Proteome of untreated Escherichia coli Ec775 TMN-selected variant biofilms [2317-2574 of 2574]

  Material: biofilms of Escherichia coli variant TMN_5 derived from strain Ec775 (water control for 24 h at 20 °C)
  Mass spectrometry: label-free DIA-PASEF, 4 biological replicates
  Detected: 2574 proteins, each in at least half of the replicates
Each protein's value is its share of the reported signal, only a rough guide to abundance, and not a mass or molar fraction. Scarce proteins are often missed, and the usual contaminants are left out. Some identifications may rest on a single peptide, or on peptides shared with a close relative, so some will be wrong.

2317. ftsB	9.1 ppm
2318. priC	9 ppm
2319. kdpD	9 ppm
2320. yfaZ	9 ppm
2321. fluC	9 ppm
2322. cbrC	9 ppm
2323. menF	9 ppm
2324. yciC	8.9 ppm
2325. tdcC	8.9 ppm
2326. aer	8.9 ppm
2327. fdnG	8.8 ppm
2328. kduD	8.8 ppm
2329. mliC	8.8 ppm
2330. fxsA	8.8 ppm
2331. rmuC	8.7 ppm
2332. zapC	8.7 ppm
2333. ybiX	8.7 ppm
2334. ulaR	8.6 ppm
2335. livG	8.6 ppm
2336. caiB	8.6 ppm
2337. paoB	8.6 ppm
2338. macB	8.6 ppm
2339. yabI	8.6 ppm
2340. crfC	8.4 ppm
2341. yeiW	8.3 ppm
2342. mazF	8.2 ppm
2343. nadA	8.1 ppm
2344. narJ	8.1 ppm
2345. paoC	8.1 ppm
2346. ydbH	8.1 ppm
2347. araG	8.1 ppm
2348. mlaE	8 ppm
2349. yebQ	8 ppm
2350. fdhD	7.9 ppm
2351. fliL	7.9 ppm
2352. ypdA	7.9 ppm
2353. yqiB	7.8 ppm
2354. narW	7.8 ppm
2355. cynR	7.7 ppm
2356. ygjP	7.7 ppm
2357. nrdG	7.7 ppm
2358. fsaB	7.7 ppm
2359. ulaD	7.7 ppm
2360. yedJ	7.7 ppm
2361. ybhA	7.5 ppm
2362. dusB	7.5 ppm
2363. tauD	7.5 ppm
2364. hspQ	7.5 ppm
2365. flhA	7.5 ppm
2366. hiuH	7.3 ppm
2367. mazE	7.3 ppm
2368. coaE	7.3 ppm
2369. flgG	7.3 ppm
2370. ubiU	7.2 ppm
2371. ydbL	7.2 ppm
2372. torZ	7.2 ppm
2373. lsrD	7.2 ppm
2374. prpR	7.1 ppm
2375. phnP	7.1 ppm
2376. rcnR	7.1 ppm
2377. yfdC	7.1 ppm
2378. gcl	7.1 ppm
2379. atoS	7 ppm
2380. ccp	7 ppm
2381. guaD	7 ppm
2382. glcC	6.9 ppm
2383. yphA	6.8 ppm
2384. otnC	6.8 ppm
2385. holD	6.8 ppm
2386. ascG	6.8 ppm
2387. pdeL	6.7 ppm
2388. yihG	6.7 ppm
2389. polB	6.6 ppm
2390. hprS	6.6 ppm
2391. yegD	6.6 ppm
2392. folB	6.6 ppm
2393. caiF	6.6 ppm
2394. yejB	6.6 ppm
2395. ypdC	6.5 ppm
2396. yohC	6.5 ppm
2397. aroM	6.5 ppm
2398. rsmJ	6.5 ppm
2399. ybaE	6.5 ppm
2400. paaG	6.4 ppm
2401. exuT	6.4 ppm
2402. ydjJ	6.4 ppm
2403. rhsD	6.4 ppm
2404. gntK	6.4 ppm
2405. rclR	6.3 ppm
2406. ydjL	6.3 ppm
2407. mdtG	6.3 ppm
2408. fhuD	6.3 ppm
2409. fldB	6.3 ppm
2410. pdeR	6.3 ppm
2411. wzxE	6.2 ppm
2412. ytfE	6.2 ppm
2413. yfcE	6.2 ppm
2414. betT	6.1 ppm
2415. yedE	6.1 ppm
2416. trmO	6.1 ppm
2417. sapB	6 ppm
2418. ydeN	6 ppm
2419. yieE	6 ppm
2420. ychO	6 ppm
2421. gsiC	5.9 ppm
2422. puuE	5.9 ppm
2423. yihL	5.8 ppm
2424. hybE	5.8 ppm
2425. dsbE	5.7 ppm
2426. yegU	5.7 ppm
2427. rpmI	5.6 ppm
2428. yqjA	5.6 ppm
2429. dmlA	5.6 ppm
2430. ykgG	5.6 ppm
2431. puuA	5.6 ppm
2432. rlmC	5.6 ppm
2433. maa	5.5 ppm
2434. yjcZ	5.5 ppm
2435. yhgE	5.5 ppm
2436. diaA	5.5 ppm
2437. rimK	5.5 ppm
2438. ydiH	5.5 ppm
2439. fucU	5.5 ppm
2440. napG	5.4 ppm
2441. yecE	5.4 ppm
2442. yneG	5.4 ppm
2443. yicI	5.3 ppm
2444. borD	5.3 ppm
2445. hydN	5.3 ppm
2446. radD	5.3 ppm
2447. metI	5.2 ppm
2448. yqeB	5.2 ppm
2449. paoA	5.1 ppm
2450. aroP	5.1 ppm
2451. rhmA	5.1 ppm
2452. yheT	5 ppm
2453. mdfA	5 ppm
2454. yeeA	4.9 ppm
2455. yadS	4.9 ppm
2456. yodB	4.8 ppm
2457. dgoR	4.8 ppm
2458. mhpC	4.8 ppm
2459. malX	4.7 ppm
2460. mocA	4.6 ppm
2461. ydcC	4.6 ppm
2462. kduI	4.5 ppm
2463. motA	4.5 ppm
2464. dpiB	4.5 ppm
2465. araB	4.4 ppm
2466. hyuA	4.4 ppm
2467. ybdL	4.3 ppm
2468. potC	4.3 ppm
2469. ybiO	4.3 ppm
2470. galP	4.2 ppm
2471. yhdX	4.2 ppm
2472. ypfG	4.2 ppm
2473. dsbD	4.1 ppm
2474. yafO	4.1 ppm
2475. chbB	4.1 ppm
2476. ydiN	4 ppm
2477. rbbA	4 ppm
2478. ilvG	4 ppm
2479. feaB	3.9 ppm
2480. thiD	3.8 ppm
2481. mltD	3.7 ppm
2482. dinJ	3.7 ppm
2483. yibD	3.6 ppm
2484. hyi	3.6 ppm
2485. ssuD	3.5 ppm
2486. yrbL	3.5 ppm
2487. lsrC	3.4 ppm
2488. tcyN	3.4 ppm
2489. lplA	3.4 ppm
2490. dgoA	3.3 ppm
2491. mhpR	3.3 ppm
2492. yjbH	3.3 ppm
2493. marR	3.3 ppm
2494. cof	3.2 ppm
2495. thpR	3.2 ppm
2496. mdtB	3.2 ppm
2497. ydjH	3.2 ppm
2498. fliS	3.2 ppm
2499. kgtP	3.1 ppm
2500. yfbV	3 ppm
2501. fdnH	3 ppm
2502. mntH	2.8 ppm
2503. pphB	2.8 ppm
2504. manC	2.7 ppm
2505. ada	2.7 ppm
2506. zraR	2.7 ppm
2507. yhjC	2.6 ppm
2508. ynbE	2.5 ppm
2509. wcaI	2.5 ppm
2510. ypeB	2.5 ppm
2511. cho	2.5 ppm
2512. yciB	2.5 ppm
2513. ypjD	2.4 ppm
2514. fliK	2.4 ppm
2515. yphF	2.4 ppm
2516. yfiC	2.3 ppm
2517. epmC	2.3 ppm
2518. garK	2.3 ppm
2519. wza	2.2 ppm
2520. nikE	2.2 ppm
2521. rutR	2.2 ppm
2522. xerC	2.2 ppm
2523. dhaR	2.2 ppm
2524. fliZ	2.1 ppm
2525. yadE	2.1 ppm
2526. rhtA	2.1 ppm
2527. insL1/insL2/insL3	2 ppm
2528. pdeF	2 ppm
2529. ynfD	2 ppm
2530. yjjP	2 ppm
2531. mtr	1.9 ppm
2532. sgcQ	1.8 ppm
2533. nudI	1.8 ppm
2534. pstC	1.8 ppm
2535. cvpA	1.8 ppm
2536. viaA	1.8 ppm
2537. fhuB	1.7 ppm
2538. hypF	1.7 ppm
2539. hcaT	1.7 ppm
2540. yrdB	1.7 ppm
2541. hisQ	1.7 ppm
2542. metAS	1.6 ppm
2543. ytjB	1.6 ppm
2544. yjbG	1.6 ppm
2545. pbpC	1.5 ppm
2546. hybB	1.5 ppm
2547. endA	1.5 ppm
2548. yecN	1.4 ppm
2549. flgC	1.4 ppm
2550. potH	1.4 ppm
2551. ybbY	1.4 ppm
2552. atoC	1.2 ppm
2553. ynfM	1.2 ppm
2554. yccM	1.2 ppm
2555. rcsA	1.1 ppm
2556. agaV	1.1 ppm
2557. yhhJ	1.1 ppm
2558. yebG	1.1 ppm
2559. yidB	1.1 ppm
2560. flgF	1 ppm
2561. dsdX	0.96 ppm
2562. artM	0.95 ppm
2563. appC	0.91 ppm
2564. sgrR	0.87 ppm
2565. yphC	0.84 ppm
2566. ugpE	0.68 ppm
2567. aaaT	0.65 ppm
2568. recO	0.63 ppm
2569. yhjV	0.61 ppm
2570. atpB	0.59 ppm
2571. yjbQ	0.58 ppm
2572. pflD	0.53 ppm
2573. pspD	0.5 ppm
2574. yhdY	0.37 ppm